# CG7694 (E3 ubiquitin-protein ligase RNF181 homolog), Drosophila melanogaster [Q9VE61]

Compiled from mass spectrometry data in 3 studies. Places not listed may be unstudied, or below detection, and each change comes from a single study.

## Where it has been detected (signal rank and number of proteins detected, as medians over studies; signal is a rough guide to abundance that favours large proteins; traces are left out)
• testis | no. 1600 of 5700 (1 study)
• larva | no. 2600 of 5100 (2 studies, 1800 to 3300)
• prepupa | no. 4000 of 6900 (1 study)